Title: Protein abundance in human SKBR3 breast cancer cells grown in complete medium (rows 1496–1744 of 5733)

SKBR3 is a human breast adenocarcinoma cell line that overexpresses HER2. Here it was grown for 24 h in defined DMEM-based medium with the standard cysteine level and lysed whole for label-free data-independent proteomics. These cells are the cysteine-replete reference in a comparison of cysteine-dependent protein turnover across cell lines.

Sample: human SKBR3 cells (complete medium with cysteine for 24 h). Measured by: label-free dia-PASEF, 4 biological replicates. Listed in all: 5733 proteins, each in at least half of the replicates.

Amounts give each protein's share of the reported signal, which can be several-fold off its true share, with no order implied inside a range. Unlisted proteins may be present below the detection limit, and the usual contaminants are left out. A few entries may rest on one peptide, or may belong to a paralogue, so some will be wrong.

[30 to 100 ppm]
  ATP-binding cassette sub-family F member 3 (ABCF3)
  Actin-binding LIM protein 1 (ABLIM1)
  Very long-chain specific acyl-CoA dehydrogenase, mitochondrial (ACADVL)
  Arf-GAP with coiled-coil, ANK repeat and PH domain-containing protein 2 (ACAP2)
  Lysosomal acid phosphatase (ACP2)
  Fatty acid CoA ligase Acsl3 (ACSL3)
  Alcohol dehydrogenase class-3 (ADH5)
  Aftiphilin (AFTPH)
  Arf-GAP domain and FG repeat-containing protein 1 (AGFG1)
  Apoptosis-inducing factor 1, mitochondrial (AIFM1)
  Ankyrin-3 (ANK3)
  Anillin (ANLN)
  Annexin A4 (ANXA4)
  Adenine phosphoribosyltransferase (APRT)
  Brefeldin A-inhibited guanine nucleotide-exchange protein 2 (ARFGEF2)
  ADP-ribosylation factor-like protein 8B (ARL8B)
  Actin-related protein 2/3 complex subunit 5-like protein (ARPC5L)
  Isoaspartyl peptidase/L-asparaginase (ASRGL1)
  Sarcoplasmic/endoplasmic reticulum calcium ATPase 2 (ATP2A2)
  V-type proton ATPase subunit B, brain isoform (ATP6V1B2)
  Ataxin-2 (ATXN2)
  Ataxin-7-like protein 3B (ATXN7L3B)
  BAG family molecular chaperone regulator 1 (BAG1)
  BAR/IMD domain-containing adapter protein 2-like 1 (BAIAP2L1)
  Biogenesis of lysosome-related organelles complex 1 subunit 2 (BLOC1S2)
  Bromodomain-containing protein 8 (BRD8)
  Protein BRICK1 (BRK1)
  Ester hydrolase C11orf54 (C11orf54)
  UPF0235 protein C15orf40 (C15orf40)
  Splicing factor C9orf78 (C9orf78)
  Soluble calcium-activated nucleotidase 1 (CANT1)
  Core-binding factor subunit beta (CBFB)
  Coiled-coil domain-containing protein 117 (CCDC117)
  Coiled-coil domain-containing protein 43 (CCDC43)
  Coiled-coil domain-containing protein 50 (CCDC50)
  Coiled-coil domain-containing protein 86 (CCDC86)
  Coiled-coil domain-containing protein 97 (CCDC97)
  Cell division control protein 42 homolog (CDC42)
  Cdc42 effector protein 5 (CDC42EP5)
  Parafibromin (CDC73)
  Cyclin-dependent kinase 11B (CDK11B)
  CDKN2A-interacting protein (CDKN2AIP)
  Centrosomal protein 43 (CEP43)
  Craniofacial development protein 1 (CFDP1)
  CGG triplet repeat-binding protein 1 (CGGBP1)
  Calcium homeostasis endoplasmic reticulum protein (CHERP)
  Chromosome transmission fidelity protein 18 homolog (CHTF18)
  Chloride channel CLIC-like protein 1 (CLCC1)
  CAP-Gly domain-containing linker protein 1 (CLIP1)
  Calmin (CLMN)
  COX assembly mitochondrial protein 2 homolog (CMC2)
  Protein canopy homolog 4 (CNPY4)
  Coactosin-like protein (COTL1)
  Cytochrome c oxidase subunit 7A2, mitochondrial (COX7A2)
  Cleavage and polyadenylation specificity factor subunit 7 (CPSF7)
  Aspartate--tRNA ligase, cytoplasmic (DARS1)
  m7GpppX diphosphatase (DCPS)
  DCN1-like protein 5 (DCUN1D5)
  DNA damage-binding protein 1 (DDB1)
  DDRGK domain-containing protein 1 (DDRGK1)
  ATP-dependent RNA helicase DDX1 (DDX1)
  Probable ATP-dependent RNA helicase DDX46 (DDX46)
  Disco-interacting protein 2 homolog B (DIP2B)
  Thymidylate kinase (DTYMK)
  Interferon-induced, double-stranded RNA-activated protein kinase (EIF2AK2)
  Translation initiation factor eIF2B subunit gamma (EIF2B3)
  Eukaryotic translation initiation factor 4 gamma 2 (EIF4G2)
  EARP and GARP complex-interacting protein 1 (EIPR1)
  Endoplasmic reticulum metallopeptidase 1 (ERMP1)
  ESF1 homolog (ESF1)
  Eukaryotic peptide chain release factor subunit 1 (ETF1)
  Electron transfer flavoprotein subunit alpha, mitochondrial (ETFA)
  Envoplakin (EVPL)
  FAS-associated factor 2 (FAF2)
  Protein FAM114A2 (FAM114A2)
  rRNA 2'-O-methyltransferase fibrillarin (FBL)
  Farnesyl pyrophosphate synthase (FDPS)
  FUN14 domain-containing protein 2 (FUNDC2)
  GTPase-activating protein and VPS9 domain-containing protein 1 (GAPVD1)
  Intron Large complex component GCFC2 (GCFC2)
  Golgi integral membrane protein 4 (GOLIM4)
  Grainyhead-like protein 1 homolog (GRHL1)
  GSK3B-interacting protein (GSKIP)
  Glutathione S-transferase kappa 1 (GSTK1)
  Glutathione S-transferase omega-1 (GSTO1)
  Transcription initiation factor IIB (GTF2B)
  GTP-binding protein 4 (GTPBP4)
  Trifunctional enzyme subunit alpha, mitochondrial (HADHA)
  Protein HGH1 homolog (HGH1)
  Heterogeneous nuclear ribonucleoprotein H2 (HNRNPH2)
  Isoleucine--tRNA ligase, cytoplasmic (IARS1)
  Cation-independent mannose-6-phosphate receptor (IGF2R)
  Pre-mRNA-splicing factor ISY1 homolog (ISY1)
  Integrin beta-5 (ITGB5)
  Lysine--tRNA ligase (KARS1)
  Kinesin light chain 1 (KLC1)
  Lysine-rich nucleolar protein 1 (KNOP1)
  Small kinetochore-associated protein (KNSTRN)
  Endoribonuclease LACTB2 (LACTB2)
  La-related protein 4 (LARP4)
  Delta(14)-sterol reductase LBR (LBR)
  DNA ligase 1 (LIG1)
  Protein ERGIC-53 (LMAN1)
  LIM and cysteine-rich domains protein 1 (LMCD1)
  Endoplasmic reticulum junction formation protein lunapark (LNPK)
  U6 snRNA-associated Sm-like protein LSm4 (LSM4)
  Core histone macro-H2A.1 (MACROH2A1)
  Transcription factor MafF (MAFF)
  Melanoma-associated antigen D2 (MAGED2)
  Mitogen-activated protein kinase 1 (MAPK1)
  S-adenosylmethionine synthase isoform type-2 (MAT2A)
  Methyl-CpG-binding domain protein 2 (MBD2)
  Methyl-CpG-binding domain protein 3 (MBD3)
  Methylcrotonoyl-CoA carboxylase subunit alpha, mitochondrial (MCCC1)
  DNA replication licensing factor MCM7 (MCM7)
  Microsomal glutathione S-transferase 1 (MGST1)
  Adenylyltransferase and sulfurtransferase MOCS3 (MOCS3)
  Double-strand break repair protein MRE11 (MRE11)
  Large ribosomal subunit protein bL32m (MRPL32)
  Large ribosomal subunit protein mL53 (MRPL53)
  Large ribosomal subunit protein mL62 (MRPL58)
  Myotubularin-related protein 12 (MTMR12)
  Mevalonate kinase (MVK)
  Myb-binding protein 1A (MYBBP1A)
  Unconventional myosin-Ic (MYO1C)
  Neuron navigator 1 (NAV1)
  Condensin complex subunit 2 (NCAPH)
  NADH dehydrogenase [ubiquinone] 1 beta subcomplex subunit 1 (NDUFB1)
  Transcriptional repressor NF-X1 (NFX1)
  Nucleolar protein 14 (NOP14)
  Ribosome biogenesis protein NOP53 (NOP53)
  Neurogenic locus notch homolog protein 2 (NOTCH2)
  Vesicle-fusing ATPase (NSF)
  Nuclear speckle splicing regulatory protein 1 (NSRP1)
  Nuclear pore complex protein Nup50 (NUP50)
  Ornithine aminotransferase, mitochondrial (OAT)
  Occludin (OCLN)
  Polyadenylate-binding protein-interacting protein 1 (PAIP1)
  PRKC apoptosis WT1 regulator protein (PAWR)
  Programmed cell death protein 6 (PDCD6)
  Pyruvate dehydrogenase E1 component subunit beta, mitochondrial (PDHB)
  6-phosphogluconolactonase (PGLS)
  Membrane-associated progesterone receptor component 2 (PGRMC2)
  PHD and RING finger domain-containing protein 1 (PHRF1)
  Phytanoyl-CoA hydroxylase-interacting protein-like (PHYHIPL)
  Putative phospholipase B-like 2 (PLBD2)
  Phosphomannomutase 2 (PMM2)
  Protein POF1B (POF1B)
  DNA-directed RNA polymerase II subunit RPB3 (POLR2C)
  DNA-directed RNA polymerases I, II, and III subunit RPABC5 (POLR2L)
  Serum paraoxonase/arylesterase 2 (PON2)
  Liprin-alpha-1 (PPFIA1)
  Peptidyl-prolyl cis-trans isomerase H (PPIH)
  Serine/threonine-protein phosphatase PP1-beta catalytic subunit (PPP1CB)
  Serine/threonine-protein phosphatase 4 regulatory subunit 2 (PPP4R2)
  Phosphatidylinositol 3,4,5-trisphosphate-dependent Rac exchanger 1 protein (PREX1)
  U4/U6 small nuclear ribonucleoprotein Prp4 (PRPF4)
  Pre-mRNA-processing-splicing factor 8 (PRPF8)
  Protein PRRC2A (PRRC2A)
  Proteasome subunit alpha type-2 (PSMA2)
  Proteasome subunit alpha type-3 (PSMA3)
  26S proteasome regulatory subunit 4 (PSMC1)
  26S proteasome non-ATPase regulatory subunit 10 (PSMD10)
  Tyrosine-protein phosphatase non-receptor type 1 (PTPN1)
  Tyrosine-protein phosphatase non-receptor type 11 (PTPN11)
  Transcriptional regulator protein Pur-beta (PURB)
  Glycogen phosphorylase, brain form (PYGB)
  Ras-related protein Rab-1B (RAB1B)
  Ras-related protein Rab-22A (RAB22A)
  Rab-3A-interacting protein (RAB3IP)
  Rab GTPase-binding effector protein 1 (RABEP1)
  Double-strand-break repair protein rad21 homolog (RAD21)
  Ras-related protein Ral-A (RALA)
  RNA-binding protein 15 (RBM15)
  RNA-binding protein 27 (RBM27)
  E3 ubiquitin-protein ligase RING1 (RING1)
  E3 ubiquitin-protein ligase RNF113A (RNF113A)
  RING finger protein 214 (RNF214)
  E3 ubiquitin-protein ligase RNF220 (RNF220)
  RNA-binding protein with serine-rich domain 1 (RNPS1)
  Rho-associated protein kinase 1 (ROCK1)
  Dolichyl-diphosphooligosaccharide--protein glycosyltransferase subunit 2 (RPN2)
  Active regulator of SIRT1 (RPS19BP1)
  Ribosomal protein eS27-like (RPS27L)
  Ribonucleoside-diphosphate reductase subunit M2 (RRM2)
  RNA transcription, translation and transport factor protein (RTRAF)
  RuvB-like 2 (RUVBL2)
  Spliceosome associated factor 3, U4/U6 recycling protein (SART3)
  Ribosome maturation protein SBDS (SBDS)
  Splicing factor, arginine/serine-rich 19 (SCAF1)
  Secretory carrier-associated membrane protein 2 (SCAMP2)
  Protein transport protein Sec23B (SEC23B)
  Protein transport protein Sec24C (SEC24C)
  Protein transport protein Sec61 subunit beta (SEC61B)
  Septin-2 (SEPTIN2)
  Small EDRK-rich factor 2 (SERF2)
  SH2 domain-containing protein 4A (SH2D4A)
  SHC-transforming protein 1 (SHC1)
  Paired amphipathic helix protein Sin3b (SIN3B)
  Electrogenic aspartate/glutamate antiporter SLC25A12, mitochondrial (SLC25A12)
  Mitochondrial adenyl nucleotide antiporter SLC25A24 (SLC25A24)
  Kanadaptin (SLC4A1AP)
  SWI/SNF-related matrix-associated actin-dependent regulator of chromatin subfamily A member 4 (SMARCA4)
  Structural maintenance of chromosomes protein 1A (SMC1A)
  Structural maintenance of chromosomes protein 4 (SMC4)
  Small nuclear ribonucleoprotein-associated proteins B and B' (SNRPB/SNRPN)
  U2 small nuclear ribonucleoprotein B'' (SNRPB2)
  Sorting nexin-15 (SNX15)
  Signal peptidase complex subunit 2 (SPCS2)
  Kunitz-type protease inhibitor 2 (SPINT2)
  SRSF protein kinase 2 (SRPK2)
  Microtubule nucleation factor SSNA1 (SSNA1)
  Metalloreductase STEAP3 (STEAP3)
  Stromal interaction molecule 1 (STIM1)
  Stomatin-like protein 2, mitochondrial (STOML2)
  Striatin-4 (STRN4)
  Sulfotransferase 1A1 (SULT1A1)
  Transcription elongation factor SPT4 (SUPT4H1)
  Synaptotagmin-like protein 1 (SYTL1)
  Transcription initiation factor TFIID subunit 7 (TAF7)
  TBC1 domain family member 15 (TBC1D15)
  Testis-expressed protein 264 (TEX264)
  Transcription factor AP-2 gamma (TFAP2C)
  THUMP domain-containing protein 1 (THUMPD1)
  Tight junction protein 1 (TJP1)
  Translation machinery-associated protein 16 (TMA16)
  Porimin (TMEM123)
  TOM1-like protein 2 (TOM1L2)
  DNA topoisomerase 1 (TOP1)
  Torsin-1A-interacting protein 1 (TOR1AIP1)
  Tripeptidyl-peptidase 2 (TPP2)
  Targeting protein for Xklp2 (TPX2)
  Transformer-2 protein homolog alpha (TRA2A)
  E3 ubiquitin/ISG15 ligase TRIM25 (TRIM25)
  Tripartite motif-containing protein 3 (TRIM3)
  TSC22 domain family protein 4 (TSC22D4)
  Tetratricopeptide repeat protein 9A (TTC9)
  SUMO-activating enzyme subunit 2 (UBA2)
  Nucleolar transcription factor 1 (UBTF)
  UDP-glucose:glycoprotein glucosyltransferase 1 (UGGT1)
  Upstream stimulatory factor 2 (USF2)
  U3 small nucleolar RNA-associated protein 14 homolog A (UTP14A)
  Vacuolar protein sorting-associated protein 26A (VPS26A)
  WD repeat-containing protein 44 (WDR44)
  Zinc finger CCCH domain-containing protein 11A (ZC3H11A)
  Zinc finger CCCH domain-containing protein 4 (ZC3H4)
  Zinc finger matrin-type protein 2 (ZMAT2)
  Zinc finger protein 185 (ZNF185)
  Zinc finger protein 706 (ZNF706)